Mus musculus Cstf1 – Cleavage stimulation factor subunit 1 [Q99LC2]

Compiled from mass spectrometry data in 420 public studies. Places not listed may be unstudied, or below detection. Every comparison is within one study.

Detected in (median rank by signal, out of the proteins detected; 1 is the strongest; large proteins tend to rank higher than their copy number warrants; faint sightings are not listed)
• activated CD4+ T cells — rank 680 of 4600 (2 studies, 610 to 760)
• pancreatic cancer organoids — rank 830 of 5100 (1 study)
• retinal progenitor cells — rank 830 of 4700 (1 study)
• somites — rank 1200 of 7500 (1 study)
• anterior presomitic mesoderm — rank 1200 of 7500 (1 study)
• posterior presomitic mesoderm — rank 1200 of 7400 (1 study)
• spermatocytes — rank 1200 of 7000 (1 study)
• small cell lung cancer cells — rank 1100 of 5700 (1 study)
• mIMCD-3 cells — rank 1100 of 5100 (2 studies, 1000 to 1100)
• subcutaneous adipose tissue — rank 1400 of 8700 (1 study)
• spleen T cells — rank 870 of 3300 (1 study)
• round spermatids — rank 1200 of 6100 (2 studies, 1100 to 1300)
• CD4+ T cells — rank 1300 of 7100 (7 studies, 870 to 2000)
• MH22a cells — rank 1300 of 6300 (1 study)
• visceral adipose tissue — rank 1500 of 8700 (1 study)
• pancreatic epithelial cells — rank 1200 of 5400 (1 study)
• forebrain excitatory neurons — rank 1100 of 4700 (1 study)
• NSC-34 cells — rank 1300 of 6300 (1 study)
• spleen B cells — rank 1300 of 5900 (2 studies, 1100 to 1500)
• B cells — rank 1300 of 6000 (3 studies, 1300 to 4400)
• kidney medullary cells — rank 1100 of 4200 (1 study)
• naive CD4+ T cells — rank 1100 of 3800 (3 studies, 540 to 1600)
• N9 microglia — rank 1400 of 6300 (1 study)
• head — rank 1400 of 5800 (1 study)
• T cells — rank 1400 of 6100 (3 studies, 1200 to 2000)
• spermatogonia — rank 1500 of 5900 (2 studies, 1200 to 1800)
• CD8+ T cells — rank 1500 of 6600 (13 studies, middle half 1400 to 1700)
• hepatoma cells — rank 1800 of 8600 (1 study)
• blood progenitor cells — rank 1800 of 8300 (1 study)
• spinal cord stem cell cultures — rank 1400 of 4900 (1 study)
• naive CD8+ T cells — rank 1400 of 4700 (2 studies, 1200 to 1600)
• bone marrow pro/pre-B cells — rank 1300 of 4200 (1 study)
• lymph node T cells — rank 1700 of 7000 (1 study)
• AML cells — rank 1600 of 5600 (1 study)
• BV-2 cells — rank 1700 of 6200 (3 studies, 1600 to 1800)
• thymus — rank 1900 of 7900 (2 studies, 1600 to 2200)
• J774A.1 cells — rank 1700 of 5900 (1 study)
• activated B cells — rank 1900 of 7800 (2 studies, 1600 to 2200)
• embryonic cerebral cortex — rank 1700 of 6200 (2 studies, 1500 to 2000)
• Paneth cells (Mus musculus with Salmonella enterica) — rank 1500 of 4600 (1 study)
• GT1-7 cells — rank 1400 of 4200 (1 study)
• inhibitory forebrain neurons — rank 1400 of 3800 (1 study)
• Paneth cells — rank 1500 of 4600 (1 study)
• neocortex — rank 1600 of 5100 (1 study)
• Ba/F3 cells — rank 1600 of 4900 (3 studies, 1000 to 1700)
• MEF cells — rank 1600 of 5100 (1 study)
• muscle satellite cells — rank 1200 of 2700 (1 study)
• leukemia stem cells — rank 1700 of 6100 (2 studies, 1500 to 2000)
• preMegE bone marrow progenitors — rank 1500 of 4200 (1 study)
• immortalized bone marrow-derived macrophages — rank 1600 of 4800 (4 studies, 610 to 2300)
• muscle stem cells — rank 1700 of 5800 (2 studies, 1400 to 2100)
• cytotoxic T cells — rank 1900 of 6600 (5 studies, 1300 to 1900)
• MIN6 cells — rank 1800 of 5600 (2 studies, 1600 to 2000)
• LM3 cells — rank 1800 of 5800 (1 study)
• cortical astrocytes — rank 1900 of 6500 (1 study)
• cortical cultures (Mus musculus with Human alphaherpesvirus 1) — rank 1500 of 4100 (1 study)
• primary myoblasts — rank 1700 of 5000 (2 studies, 1200 to 2200)
• spinal cord macrophages — rank 2200 of 8400 (1 study)
• preCFU-E bone marrow progenitors — rank 1600 of 4400 (1 study)
• gastruloids — rank 1700 of 5000 (1 study)
• marginal zone B cells — rank 1700 of 4900 (1 study)
• splenic marginal zone B cells — rank 1700 of 4900 (1 study)
• neural stem cells — rank 1600 of 4000 (3 studies, 1200 to 3000)
• γδT17 cells — rank 1900 of 6100 (1 study)
• embryonic fibroblasts — rank 1900 of 5900 (22 studies, middle half 1700 to 2600)
• blastocyst — rank 1700 of 4400 (3 studies, 1100 to 2100)
• pre-B cells — rank 1400 of 3000 (2 studies, 1200 to 1600)
• IMG microglial cells — rank 2200 of 7700 (2 studies, 1800 to 2700)
• NIH-3T3 cells — rank 1800 of 4900 (5 studies, 1700 to 2200)
• ovary — rank 2100 of 6900 (2 studies, 1800 to 2500)
• embryonic stem cells — rank 1800 of 5000 (25 studies, middle half 1600 to 2200)
• iKras PDAC cells — rank 1900 of 5100 (1 study)
• natural killer cells — rank 1800 of 4600 (2 studies, 1400 to 2100)
• microglia — rank 2000 of 6000 (9 studies, middle half 1500 to 2700)
• BMA3.1A7 cells — rank 2000 of 5500 (1 study)
• cortical cultures — rank 1700 of 4200 (1 study)
• immortalized macrophages — rank 1900 of 4900 (1 study)
• dorsal root ganglion — rank 2500 of 8800 (2 studies, 1900 to 3100)
• cortical neurons (Mus musculus with West Nile virus) — rank 1900 of 4800 (1 study)
• cardiac outflow tract — rank 2100 of 6200 (1 study)
• Neuro-2a cells — rank 2300 of 6900 (3 studies, 2300 to 2600)
• Hepa 1-6 cells — rank 2200 of 6100 (2 studies, 2100 to 2300)
• hematopoietic progenitor cells — rank 2300 of 6600 (1 study)
• lens fiber cells — rank 1300 of 2300 (1 study)
• tail tendon — rank 1300 of 2300 (1 study)
• Y1 cells — rank 1700 of 3400 (1 study)
• Pfa1 cells — rank 1800 of 4100 (1 study)
• brown adipose tissue — rank 2200 of 6100 (2 studies, 1500 to 3000)
• fibroblasts — rank 2300 of 6400 (2 studies, 1500 to 3100)
• pluripotent stem cells — rank 2400 of 7000 (1 study)
• cultured microglia — rank 2400 of 7000 (1 study)
• lung tumor-derived cells — rank 1300 of 2000 (1 study)
• dentate gyrus granule cell layer — rank 1800 of 3700 (1 study)
• RAW264.7 cells — rank 2100 of 5300 (3 studies, 2100 to 2400)
• lineage-negative bone marrow cells — rank 1900 of 4000 (1 study)
• bEnd.3 cells — rank 2200 of 5600 (1 study)
• spinal cord neural stem cells — rank 2200 of 5400 (1 study)
• spleen — rank 2500 of 7000 (10 studies, middle half 2000 to 2900)
• Pfa1 embryonic fibroblasts — rank 1600 of 2800 (1 study)
• intestinal epithelial cells — rank 2600 of 7300 (1 study)
• bone marrow — rank 2400 of 6200 (3 studies, 1600 to 2500)
• MutuDC cells — rank 2400 of 6400 (1 study)
• Hoxb8 progenitor cells — rank 2100 of 4800 (1 study)
• forearm bone — rank 2500 of 6400 (1 study)
• mammary tumor cells — rank 1600 of 2700 (1 study)
• CLU177 cells — rank 2000 of 4100 (1 study)
• bone marrow neutrophils — rank 2000 of 4100 (2 studies, 1900 to 2100)
• small intestine — rank 2400 of 6000 (2 studies, 1900 to 2900)
• LLC cells — rank 2300 of 5500 (1 study)
• C2C12 cells — rank 2400 of 6100 (2 studies, 2100 to 2800)
• thoracic aorta — rank 2800 of 7900 (1 study)
• testis — rank 2300 of 5500 (8 studies, middle half 2200 to 2800)
• podocytes — rank 2700 of 7400 (1 study)
• Hoxb8-FL cells — rank 1600 of 2600 (1 study)
• peritoneal macrophages — rank 2600 of 6800 (1 study)
• lung adenocarcinoma cells — rank 2400 of 5500 (1 study)
• reprogrammed hepatocytes — rank 2000 of 3800 (1 study)
• hepatocytes — rank 2700 of 7100 (2 studies, 2600 to 2800)
• pelvis — rank 2500 of 6100 (1 study)
• morula — rank 2100 of 4300 (2 studies, 1800 to 2500)
• T-cell blasts — rank 2100 of 4100 (1 study)
• calvarial osteoblasts — rank 2300 of 4800 (1 study)
• activated splenocytes — rank 2300 of 5000 (1 study)
• kidney glomerulus — rank 3100 of 8800 (1 study)
• osteoclasts — rank 1900 of 3400 (1 study)
• neuroblastoma tumor — rank 3000 of 8200 (2 studies)
• pancreas — rank 3000 of 7900 (1 study)
• splenic red pulp macrophages — rank 2700 of 6400 (1 study)
• pancreatic cancer cells — rank 2800 of 7100 (1 study)
• ileum — rank 2600 of 6100 (1 study)
• Th2 cells — rank 2800 of 7200 (2 studies, 2800 to 2900)
• embryo — rank 2500 of 5400 (2 studies, 1700 to 3200)
• bone marrow inflammatory monocytes — rank 2800 of 6700 (1 study)
• B16-F10 cells — rank 2900 of 7400 (1 study)
• pericytes — rank 2400 of 5000 (1 study)
• cortical GFP-negative cells — rank 2400 of 4700 (1 study)
• liver endothelial cells — rank 2200 of 4100 (1 study)
• lung neutrophils — rank 2200 of 4000 (2 studies, 2000 to 2400)
• distal colon — rank 2700 of 6000 (1 study)
• tenocytes — rank 2800 of 6200 (1 study)
• large intestine — rank 3000 of 7300 (1 study)
• astrocytes — rank 2900 of 6800 (2 studies, 2900 to 3000)
• heart — rank 2800 of 6200 (4 studies, 2500 to 3400)
• neural retina — rank 2800 of 6200 (2 studies, 2300 to 3400)
• proximal colon — rank 2800 of 5900 (1 study)
• C2C12 myotubes — rank 2200 of 3800 (3 studies, 2000 to 3300)
• intestinal organoids — rank 2600 of 5300 (2 studies, 2000 to 3300)
• bone marrow-derived macrophages — rank 2900 of 6200 (8 studies, middle half 2600 to 3200)
• cortical thymic epithelial cells — rank 2000 of 2900 (1 study)
• colon (Mus musculus with Citrobacter rodentium) — rank 2500 of 4700 (1 study)
• jejunum — rank 2700 of 5400 (3 studies, 2400 to 2800)
• KP-1 cells — rank 2200 of 3600 (1 study)
• lung tumor — rank 2500 of 4400 (1 study)
• colon — rank 3300 of 8200 (4 studies, 3100 to 3900)
• preosteoclasts — rank 2800 of 5600 (1 study)
• midbrain — rank 2700 of 5100 (1 study)
• lens — rank 2100 of 3200 (1 study)
• AML12 cells — rank 2400 of 4100 (3 studies, 2000 to 2500)
• CGR8 cells — rank 2900 of 6000 (1 study)
• Th17 cells — rank 2500 of 4600 (2 studies, 1800 to 3300)
• blood myeloid cells — rank 2900 of 6000 (1 study)
• femur — rank 3000 of 6200 (1 study)
• bone marrow monocytes — rank 2400 of 4100 (1 study)
• E0771 cells — rank 3000 of 6000 (1 study)
• forebrain — rank 3400 of 7600 (1 study)
• lung — rank 3100 of 6500 (12 studies, middle half 2600 to 3800)
• alveolar macrophages — rank 2500 of 4000 (1 study)
• hippocampal neurons — rank 3400 of 7300 (2 studies, 2500 to 4200)
• NCU10K cells — rank 2400 of 3600 (1 study)
• primary neurons — rank 3800 of 9200 (1 study)
• cortical neurons — rank 3000 of 5800 (6 studies, 1900 to 4500)
• colon epithelial cells — rank 3000 of 5800 (4 studies, 2000 to 4100)
• fetal liver HSPCs — rank 2500 of 3800 (1 study)
• lung fibroblasts — rank 3400 of 7100 (1 study)
• kidney — rank 3200 of 6000 (13 studies, middle half 2400 to 3700)
• heart left ventricle — rank 2900 of 5100 (1 study)
• retina — rank 3000 of 5400 (6 studies, 2400 to 3700)
• skin fibroblasts — rank 3000 of 5400 (1 study)
• stomach — rank 3700 of 7700 (3 studies, 2700 to 3700)
• glomerulus — rank 3600 of 7400 (2 studies, 3300 to 3800)
• liver — rank 3200 of 6000 (36 studies, middle half 2800 to 3700)
• MII oocytes — rank 3000 of 5200 (2 studies, 2700 to 3400)
• mini-oocytes — rank 3300 of 6000 (1 study)
• ML-1 cells — rank 3500 of 7000 (1 study)
• glomeruli — rank 4200 of 9700 (1 study)
• B16 cells — rank 3200 of 5600 (1 study)
• skeletal muscle — rank 3800 of 7500 (2 studies, 3700 to 3800)
• liver sinusoidal endothelial cells — rank 3500 of 6500 (1 study)
• late 1-cell embryo — rank 3200 of 5200 (2 studies, 2900 to 3400)
• cancer-associated fibroblasts — rank 3200 of 5500 (1 study)
• aorta — rank 3000 of 4800 (1 study)
• intestinal crypts — rank 2800 of 4100 (1 study)
• late 2-cell embryo — rank 3200 of 5200 (2 studies, 2900 to 3500)
• macrophages — rank 3300 of 5500 (2 studies, 3200 to 3400)
• diaphragm — rank 3500 of 6100 (1 study)
• intestine — rank 4000 of 7800 (2 studies, 3000 to 4900)
• gonadal adipose tissue — rank 3600 of 6400 (1 study)
• cerebellum — rank 3700 of 6600 (5 studies, 2600 to 4200)
• subcutaneous white adipose tissue — rank 3900 of 7100 (2 studies, 3500 to 4300)
• epididymal white adipose tissue — rank 3800 of 6700 (2 studies, 3500 to 4200)
• brain endothelial cells — rank 3700 of 6400 (2 studies, 3200 to 4300)
• pancreatic islets — rank 4000 of 7200 (4 studies, 2900 to 4600)
• brain — rank 4000 of 6900 (10 studies, middle half 3400 to 4100)
• cerebral cortex — rank 4000 of 6900 (6 studies, 1500 to 4500)
• hippocampus — rank 4000 of 6700 (7 studies, 3400 to 4600)
• colon epithelium (Mus musculus with Citrobacter rodentium) — rank 3900 of 6300 (1 study)
• striatum — rank 3800 of 5800 (4 studies, 2500 to 5100)
• hypothalamus — rank 4000 of 6600 (2 studies, 3500 to 4600)
• prefrontal cortex — rank 3700 of 5600 (2 studies, 3500 to 4000)
• embryo head — rank 4500 of 7400 (1 study)
• kidney tubules — rank 4500 of 6600 (1 study)
• adipose tissue — rank 4500 of 6500 (1 study)
• gonadal white adipocytes — rank 5100 of 7600 (1 study)

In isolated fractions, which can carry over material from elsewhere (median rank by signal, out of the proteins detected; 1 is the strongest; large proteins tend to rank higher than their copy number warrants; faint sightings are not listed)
• embryonic fibroblasts, chromatin gradient fraction 3 — rank 210 of 990 (1 study)
• embryonic stem cells, nuclear extract — rank 380 of 3200 (2 studies, 330 to 440)
• brain, pericentric heterochromatin — rank 400 of 2800 (1 study)
• liver, nucleus — rank 410 of 2800 (1 study)
• C2C12 cells, nucleus — rank 640 of 5800 (1 study)
• liver, pericentric heterochromatin — rank 390 of 2100 (1 study)
• brain, nucleus — rank 470 of 3100 (1 study)
• embryonic fibroblasts, chromatin gradient fraction 4 — rank 370 of 1900 (1 study)
• pluripotent stem cells, chromatin — rank 700 of 5600 (1 study)
• pachytene/diplotene/diakinesis spermatocytes, chromatin — rank 430 of 2000 (1 study)
• leptotene/zygotene spermatocytes, chromatin — rank 460 of 1700 (1 study)
• embryonic fibroblasts, chromatin gradient fraction 2 — rank 500 of 1900 (1 study)
• early differentiated embryonic stem cells, chromatin — rank 780 of 4200 (1 study)
• embryonic stem cells, nucleus — rank 1000 of 6700 (1 study)
• J774 macrophages, light membranes — rank 730 of 3100 (1 study)
• embryonic stem cells, chromatin — rank 800 of 3500 (3 studies, 750 to 1100)
• liver, nuclear extract — rank 1100 of 6500 (1 study)
• brain endothelial cells, extracellular vesicles — rank 1000 of 4900 (1 study)
• epiblast stem cells, chromatin — rank 1000 of 4000 (1 study)
• stem cells, chromatin — rank 1400 of 4600 (1 study)
• kidney, nuclear extract — rank 1700 of 7200 (1 study)
• bone marrow, membranes — rank 1900 of 8500 (1 study)
• lung, nuclear extract — rank 2000 of 7400 (1 study)
• bone marrow, cytoplasm — rank 2100 of 7300 (1 study)

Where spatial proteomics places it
• nucleus — liver, RAW264.7 cells
• nucleus, non-chromatin — E14TG2a cells

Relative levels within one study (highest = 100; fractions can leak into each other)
• blastocyst 100, morula 54, 8-cell embryo 49, 4-cell embryo 48, down to late 2-cell embryo 37
• microglia 100, BV-2 cells 57, cultured microglia 29
• small intestine 100, bone marrow 77, spleen 62, large intestine 61, down to brain 28
• dorsal root ganglion 100, paw skin 19, dorsal spinal cord 9
• fractions of neural stem cells: nucleus 100, whole 28, cytosol 19

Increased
• trametinib plus nintedanib (3 days) vs untreated — secreted proteins in concentrated culture supernatant of mouse 9091 pancreatic cancer cells — 2.6× (n=3)
• trametinib plus nintedanib (7 days) vs untreated — secreted proteins in concentrated culture supernatant of mouse 9091 pancreatic cancer cells — 2.4× (n=3)
• blastocyst vs full-grown oocyte — blastocysts from C57BL/6J female x PWK/PhJ male mice, cultured in vitro from 8-cell embryos vs full-grown oocytes of C57BL/6J female mice — quantified only in Blastocyst (n=2)
• DSS colitis day 80 vs healthy — decellularized extracellular matrix of colon from mice — 2.1× (n=5)
• day 3 vs day 0 of reprogramming, wild-type — mouse embryonic fibroblasts and early iPSC colonies during reprogramming with Yamanaka factors — 1.7× (n=3)
• hypoxia (10% O2) 24 h vs normoxia — mouse HL-1 cardiomyocyte cells — 2.2× (n=3)
• hypoxia (10% O2) 48 h vs normoxia — mouse HL-1 cardiomyocyte cells — 2.1× (n=3)
• postnatal day 30 vs postnatal day 1, wild type — whole lenses of postnatal day 30 C57BL/6J mice vs whole lenses of postnatal day 1 C57BL/6J mice — 1.7× (n=3)
• IgE, IL-4 and IL-33 vs untreated — cultured primary mouse mast cells — 1.7× (n=4)
• osmotic stress (sucrose 450 mosm/L, 24 h) vs control medium, both mock transfected — mouse embryonic fibroblast (MEF) cells — 1.6× (n=5)
• 4F mini-oocytes (day 21) vs in vivo fully grown oocytes — oocyte-like cells (mini-oocytes) induced in culture from mouse embryonic stem cells vs fully grown oocytes collected from ovaries of mice — 2× (n=3)
• 8F mini-oocytes (day 21) vs in vivo fully grown oocytes — oocyte-like cells (mini-oocytes) induced in culture from mouse embryonic stem cells vs fully grown oocytes collected from ovaries of mice — 1.9× (n=3)
• valinomycin with oleic acid vs valinomycin alone — mouse NIH-3T3 fibroblasts — quantified only in Valinomycin + oleic acid (n=3)

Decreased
• anti-CD40 + IL-4 (40 h) vs naive — B cells purified from lymph nodes of adult C57BL/6 mice — 1.6× (n=3)
• anti-IgM (40 h) vs naive — B cells purified from lymph nodes of adult C57BL/6 mice — 1.5× (n=3)
• anti-IgM + IL-4 (40 h) vs naive — B cells purified from lymph nodes of adult C57BL/6 mice — 1.5× (n=3)
• 4 weeks vs 1 week of age — brain of C57BL/6J mice — 1.9× (n=9)
• day 4 neutrophils vs day 0 progenitors, control cells — neutrophils differentiated from mouse Hoxb8 cells for 4 days vs mouse Hoxb8 cell-derived progenitors, before differentiation — 1.7× (n=3)
• Pam3CSK4 priming then transfected Kdo2-lipid A vs untreated — immortalized bone-marrow-derived macrophages from mice — 1.5× (n=3)
• 4 weeks vs 1 week of age — kidney of C57BL/6J mice — 2× (n=10)
• E15.5 vs E14 — neocortex lysate of CD-1 mice — 1.6× (n=3)
• postnatal day 5 vs day 2 — oocytes isolated from mouse ovaries — 1.7× (n=6)
• postnatal day 15 vs day 10 — oocytes isolated from mouse ovaries — 1.8× (n=6)
• beta-cell Vps41 knockout vs floxed control — pancreatic islets of female mice — 1.6× (n=3)

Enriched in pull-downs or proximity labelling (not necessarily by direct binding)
• anti-mVenus IP of CPEB1 (T171A, S177A)-mVenus vs IgG control IP — immunoprecipitates from mouse C2C12 myoblasts transfected with CPEB1 (T171A, S177A)-mVenus — quantified only in Mutant CPEB1 IP (n=2)
• anti-ARGLU1 pull-down vs IgG, both vehicle-treated — RIME antibody pull-downs from mouse Neuro-2a cells — quantified only in ARGLU1 vehicle (n=2)
• KLF5 antibody pull-down vs IgG control — anti-KLF5 and control IgG immunoprecipitations from mouse trophoblast stem cells — 3.7× (n=3)

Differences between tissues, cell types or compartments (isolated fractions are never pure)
• dentate gyrus granule cells vs CA pyramidal cells — Mus musculus — 2.4× higher (n=2)
• dorsal spinal cord vs dorsal root ganglia — Mus musculus — 11× lower (n=6)
• nuclear extract vs cytosolic fraction — fractions of E14 mouse embryonic stem cells — 5.9× higher (n=2)
• kidney vs brain — Mus musculus — 1.6× higher (n=2)
• kidney vs liver, ZT4 — Mus musculus nuclear extract — 1.8× lower (n=3)
• kidney vs liver, ZT7 — Mus musculus nuclear extract — 1.7× lower (n=3)
• liver vs brain — Mus musculus — 1.5× higher (n=2)
• lung vs liver, ZT7 — Mus musculus nuclear extract — 3.8× lower (n=3)
• lung vs liver, ZT10 — Mus musculus nuclear extract — 1.8× lower (n=3)
• nucleus vs whole cell input — mouse neural stem cells — 3.6× higher (n=4)
• nucleus vs cytosol — mouse neural stem cells — 5.3× higher (n=4)
• outer nuclear layer vs photoreceptor segments, in control mice — Mus musculus — 16× higher (n=6)
• TIS vs parental cell lysate — Mus musculus T-cell blasts — quantified only in CD4 T cells (n=3)
• TIS vs parental cell lysate — Mus musculus T-cell blasts — quantified only in CD8 T cells (n=3)
• exosomes vs parental cell lysate — Mus musculus T-cell blasts — 4.4× lower (n=3)